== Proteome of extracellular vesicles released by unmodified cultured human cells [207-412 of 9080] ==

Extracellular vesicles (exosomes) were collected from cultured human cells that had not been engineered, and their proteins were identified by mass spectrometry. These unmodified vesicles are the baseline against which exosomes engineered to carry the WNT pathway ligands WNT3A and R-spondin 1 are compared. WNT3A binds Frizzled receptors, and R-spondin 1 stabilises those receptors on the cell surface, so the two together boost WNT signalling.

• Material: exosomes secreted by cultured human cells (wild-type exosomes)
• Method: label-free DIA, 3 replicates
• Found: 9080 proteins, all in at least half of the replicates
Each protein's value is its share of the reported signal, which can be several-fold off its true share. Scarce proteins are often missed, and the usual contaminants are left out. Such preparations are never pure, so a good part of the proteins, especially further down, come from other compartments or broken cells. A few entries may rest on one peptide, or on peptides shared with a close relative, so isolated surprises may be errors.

207. RNPEP; 920 ppm, annotated in: secreted
208. KCTD12; 920 ppm, annotated in: presynaptic cell membrane and postsynaptic cell membrane
209. DDB1; 920 ppm, annotated in: cytoplasm and nucleus
210. PPA1; 910 ppm, annotated in: cytoplasm
211. FKBP4; 910 ppm, annotated in: cytoplasm and cytosol
212. PSMD1; 910 ppm
213. CCT2; 900 ppm, annotated in: cytoplasm
214. NCAPD2; 900 ppm, annotated in: nucleus and cytoplasm
215. MCM6; 900 ppm, annotated in: nucleus and chromosome
216. GLA; 880 ppm, annotated in: lysosome
217. SLC3A2; 880 ppm, annotated in: apical cell membrane and cell membrane
218. MTHFD1; 880 ppm, annotated in: cytoplasm
219. IPO5; 870 ppm, annotated in: cytoplasm and nucleus
220. RPL7; 870 ppm, annotated in: cytoplasm
221. HNRNPU; 870 ppm, annotated in: nucleus and chromosome
222. RTCB; 870 ppm, annotated in: nucleus and cytoplasm
223. SERPINE2; 870 ppm, annotated in: secreted and extracellular space
224. RPL4; 870 ppm, annotated in: cytoplasm
225. PABPC4; 860 ppm, annotated in: cytoplasm
226. YWHAE; 860 ppm, annotated in: nucleus and cytoplasm
227. KIF5B; 850 ppm, annotated in: cytoplasm and cytoskeleton
228. LDHA; 850 ppm, annotated in: cytoplasm
229. ANXA6; 840 ppm, annotated in: cytoplasm and melanosome
230. GNL1; 840 ppm
231. SF3B1; 840 ppm, annotated in: nucleus
232. PSMD13; 840 ppm
233. EPB41L2; 840 ppm, annotated in: cytoplasm and cytoskeleton
234. PPP1CA; 840 ppm, annotated in: cytoplasm and nucleus
235. CLTCL1; 830 ppm, annotated in: cytoplasmic vesicle membrane and membrane
236. LAMB2; 830 ppm, annotated in: secreted and extracellular space
237. PSMD3; 820 ppm
238. EIF3L; 810 ppm, annotated in: cytoplasm
239. IMPDH2; 800 ppm, annotated in: cytoplasm and nucleus
240. MCM3; 800 ppm, annotated in: nucleus and chromosome
241. GARS1; 790 ppm, annotated in: cytoplasm and cell projection
242. HSPA4; 790 ppm, annotated in: cytoplasm
243. MCM7; 790 ppm, annotated in: nucleus and chromosome
244. HNRNPR; 780 ppm, annotated in: nucleus and microsome
245. LAMA5; 780 ppm, annotated in: secreted and extracellular space
246. TUBB2A; 780 ppm, annotated in: cytoplasm and cytoskeleton
247. SND1; 770 ppm, annotated in: cytoplasm and nucleus
248. PRKDC; 770 ppm, annotated in: nucleus and nucleolus
249. RPL37A; 770 ppm, annotated in: cytoplasm
250. HYOU1; 770 ppm, annotated in: endoplasmic reticulum
251. FRAS1; 760 ppm, annotated in: cell membrane
252. RPL35; 750 ppm, annotated in: cytoplasm
253. OLA1; 750 ppm, annotated in: cytoplasm and nucleus
254. MTMR1; 750 ppm, annotated in: cell membrane and cytoplasm
255. NID2; 750 ppm, annotated in: secreted and extracellular space
256. UBR4; 750 ppm, annotated in: cytoplasm and cytoskeleton
257. H3C15; 750 ppm, annotated in: nucleus and chromosome
258. FARSA; 750 ppm, annotated in: cytoplasm
259. AFG2A; 740 ppm, annotated in: cytoplasm and mitochondrion
260. PCNT; 730 ppm, annotated in: cytoplasm and cytoskeleton
261. HNRNPM; 730 ppm, annotated in: nucleus and nucleolus
262. CD2AP; 720 ppm, annotated in: cytoplasm and cytoskeleton
263. BCHE; 720 ppm, annotated in: secreted
264. RPS28; 720 ppm, annotated in: cytoplasm and cytosol
265. NARS1; 720 ppm, annotated in: cytoplasm
266. NSF; 720 ppm, annotated in: cytoplasm
267. TUBB2B; 710 ppm, annotated in: cytoplasm and cytoskeleton
268. RPS20; 710 ppm, annotated in: cytoplasm
269. BAG6; 710 ppm, annotated in: cytoplasm and cytosol
270. CSF1; 710 ppm, annotated in: cell membrane and secreted
271. CAND1; 710 ppm, annotated in: cytoplasm and nucleus
272. PARP1; 700 ppm, annotated in: chromosome and nucleus
273. PSMD14; 690 ppm
274. HS3ST3B1; 690 ppm, annotated in: Golgi
275. PCNA; 690 ppm, annotated in: nucleus
276. PSMC5; 690 ppm, annotated in: cytoplasm and nucleus
277. YARS1; 690 ppm, annotated in: cytoplasm and nucleus
278. IGF2BP1; 690 ppm, annotated in: nucleus and cytoplasm
279. RARS1; 680 ppm, annotated in: cytoplasm and cytosol
280. PRMT5; 680 ppm, annotated in: cytoplasm and nucleus
281. DIAPH1; 680 ppm, annotated in: cell membrane and cell projection
282. IPO7; 670 ppm, annotated in: cytoplasm and nucleus
283. GNB2; 670 ppm, annotated in: cytoplasm and perinuclear region
284. NPEPPS; 670 ppm, annotated in: cytoplasm and cytosol
285. TSPAN6; 670 ppm, annotated in: membrane
286. ADAM10; 670 ppm, annotated in: cell membrane and Golgi
287. DYNC1LI1; 670 ppm, annotated in: cytoplasm and chromosome
288. MCM4; 670 ppm, annotated in: nucleus and chromosome
289. PRPF8; 660 ppm, annotated in: nucleus
290. RPL32; 660 ppm, annotated in: cytoplasm
291. EIF3K; 660 ppm, annotated in: nucleus and cytoplasm
292. GNAI1; 660 ppm, annotated in: nucleus and cytoplasm
293. VPS4B; 660 ppm, annotated in: late endosome membrane
294. UBE2M; 660 ppm
295. HNRNPDL; 660 ppm, annotated in: nucleus and cytoplasm
296. BUB3; 650 ppm, annotated in: nucleus and chromosome
297. CBR1; 650 ppm, annotated in: cytoplasm
298. VTA1; 650 ppm, annotated in: cytoplasm and endosome membrane
299. TLN1; 640 ppm, annotated in: cell projection and ruffle membrane
300. CAPZA1; 640 ppm, annotated in: cytoplasm and cytoskeleton
301. PPP2CB; 640 ppm, annotated in: cytoplasm and nucleus
302. EIF3M; 640 ppm, annotated in: cytoplasm
303. ENO1; 640 ppm, annotated in: cytoplasm and cell membrane
304. XPO5; 640 ppm, annotated in: nucleus and cytoplasm
305. EIF5; 630 ppm, annotated in: cytoplasm
306. FREM2; 630 ppm, annotated in: cell membrane
307. PSMD6; 630 ppm
308. RCC1; 630 ppm, annotated in: nucleus and chromosome
309. AMPD2; 630 ppm
310. UPF1; 620 ppm, annotated in: cytoplasm and p-body
311. YWHAZ; 620 ppm, annotated in: cytoplasm and melanosome
312. HMGCS1; 620 ppm, annotated in: cytoplasm
313. CCAR2; 620 ppm, annotated in: nucleus and cytoplasm
314. GCN1; 620 ppm, annotated in: cytoplasm
315. RPS24; 610 ppm, annotated in: cytoplasm and nucleus
316. STRAP; 610 ppm, annotated in: cytoplasm and nucleus
317. EIF3G; 610 ppm, annotated in: cytoplasm and nucleus
318. VARS1; 610 ppm
319. EFTUD2; 610 ppm, annotated in: nucleus
320. COL18A1; 610 ppm, annotated in: secreted and extracellular space
321. GPS1; 610 ppm, annotated in: cytoplasm and nucleus
322. COPS4; 600 ppm, annotated in: cytoplasm and nucleus
323. ACOT7; 600 ppm, annotated in: cytoplasm and cytosol
324. NAA15; 600 ppm, annotated in: cytoplasm and nucleus
325. TNPO1; 600 ppm, annotated in: cytoplasm and nucleus
326. COPS7B; 590 ppm, annotated in: cytoplasm and nucleus
327. TPR; 590 ppm, annotated in: nucleus and nuclear pore complex
328. RPL24; 590 ppm, annotated in: cytoplasm
329. LRBA; 590 ppm, annotated in: cell membrane and endoplasmic reticulum
330. HPRT1; 590 ppm, annotated in: cytoplasm
331. GMPS; 590 ppm, annotated in: cytoplasm and cytosol
332. GAPVD1; 590 ppm, annotated in: membrane and endosome
333. VAT1; 590 ppm, annotated in: cytoplasm and mitochondrion
334. DYNC2H1; 590 ppm, annotated in: cytoplasm and cytoskeleton
335. RPL28; 590 ppm, annotated in: cytoplasm
336. RPS6; 580 ppm, annotated in: cytoplasm and nucleus
337. ST13; 580 ppm, annotated in: cytoplasm
338. DDX6; 580 ppm, annotated in: cytoplasm and p-body
339. DDX5; 580 ppm, annotated in: nucleus and nucleolus
340. NRAS; 570 ppm, annotated in: cell membrane and Golgi
341. SSRP1; 570 ppm, annotated in: nucleus and nucleolus
342. CHD4; 570 ppm, annotated in: nucleus and cytoplasm
343. DDX3X; 570 ppm, annotated in: cell membrane and nucleus
344. HCFC1; 570 ppm, annotated in: cytoplasm and nucleus
345. ADSS2; 570 ppm, annotated in: cytoplasm and mitochondrion
346. NSUN2; 570 ppm, annotated in: nucleus and nucleolus
347. UBA52; 560 ppm, annotated in: cytoplasm and nucleus
348. FBN2; 560 ppm, annotated in: secreted and extracellular space
349. NUTF2; 560 ppm, annotated in: cytoplasm and cytosol
350. KIF11; 560 ppm, annotated in: cytoplasm and cytoskeleton
351. GPHN; 560 ppm, annotated in: postsynaptic cell membrane and cell membrane
352. DIP2B; 560 ppm, annotated in: cell projection and dendrite
353. USP9X; 560 ppm, annotated in: cytoplasm and cytosol
354. KIF5C; 550 ppm, annotated in: cytoplasm and cytoskeleton
355. NONO; 550 ppm, annotated in: nucleus and nucleolus
356. PGAM1; 550 ppm
357. MAP4K4; 550 ppm, annotated in: cytoplasm
358. ARCN1; 550 ppm, annotated in: cytoplasm and Golgi
359. ILF2; 550 ppm, annotated in: nucleus and nucleolus
360. LRRC47; 550 ppm
361. OGA; 550 ppm, annotated in: nucleus and cytoplasm
362. UAP1; 550 ppm, annotated in: cytoplasm and cytosol
363. GDI2; 540 ppm, annotated in: cytoplasm and membrane
364. FDPS; 540 ppm, annotated in: cytoplasm
365. CTPS1; 540 ppm, annotated in: cytoplasm and cytosol
366. SPON1; 540 ppm, annotated in: secreted and extracellular space
367. PSMD7; 530 ppm
368. DDX1; 530 ppm, annotated in: nucleus and cytoplasm
369. HNRNPC; 530 ppm, annotated in: nucleus
370. URB1; 530 ppm, annotated in: nucleus and nucleolus
371. SNX2; 530 ppm, annotated in: early endosome membrane and cell projection
372. RPS17; 530 ppm, annotated in: cytoplasm and nucleus
373. RPL29; 530 ppm, annotated in: cytoplasm
374. CPNE1; 520 ppm, annotated in: nucleus and cytoplasm
375. FSCN1; 520 ppm, annotated in: cytoplasm and cytosol
376. RPL21; 520 ppm, annotated in: cytoplasm and cytosol
377. IQGAP1; 520 ppm, annotated in: cell membrane and nucleus
378. STIP1; 520 ppm, annotated in: cytoplasm and nucleus
379. HNRNPD; 520 ppm, annotated in: nucleus and cytoplasm
380. GYS1; 520 ppm
381. XPO1; 510 ppm, annotated in: cytoplasm and nucleus
382. CNOT1; 510 ppm, annotated in: cytoplasm and p-body
383. PAXBP1; 510 ppm, annotated in: nucleus
384. ASNS; 510 ppm
385. EIF3I; 510 ppm, annotated in: cytoplasm
386. SNRPD3; 510 ppm, annotated in: cytoplasm and cytosol
387. SMC4; 510 ppm, annotated in: nucleus and cytoplasm
388. LAMA4; 510 ppm, annotated in: secreted and extracellular space
389. GFPT2; 500 ppm
390. COPS5; 500 ppm, annotated in: cytoplasm and cytosol
391. VPS35; 500 ppm, annotated in: cytoplasm and membrane
392. PGM1; 500 ppm, annotated in: cytoplasm
393. USO1; 500 ppm, annotated in: cytoplasm and cytosol
394. YWHAQ; 500 ppm, annotated in: cytoplasm
395. WDR26; 490 ppm, annotated in: cytoplasm and nucleus
396. CAPN2; 490 ppm, annotated in: cytoplasm and cell membrane
397. EIF4A3; 490 ppm, annotated in: nucleus and cytoplasm
398. GSTO1; 490 ppm, annotated in: cytoplasm and cytosol
399. DCTN1; 490 ppm, annotated in: cytoplasm and cytoskeleton
400. HDAC1; 490 ppm, annotated in: nucleus
401. AASDHPPT; 490 ppm, annotated in: cytoplasm and cytosol
402. TSG101; 480 ppm, annotated in: cytoplasm and early endosome membrane
403. COPS6; 480 ppm, annotated in: nucleus and cytoplasm
404. NPM1; 480 ppm, annotated in: nucleus and nucleolus
405. CAPNS1; 480 ppm, annotated in: cytoplasm and cell membrane
406. SF3B3; 480 ppm, annotated in: nucleus
407. NASP; 480 ppm, annotated in: cytoplasm and nucleus
408. PCBP1; 480 ppm, annotated in: nucleus and cytoplasm
409. PSMB5; 470 ppm, annotated in: cytoplasm and nucleus
410. TFRC; 470 ppm, annotated in: cell membrane and melanosome
411. CD55; 470 ppm, annotated in: cell membrane and secreted
412. LDHB; 470 ppm, annotated in: cytoplasm and mitochondrion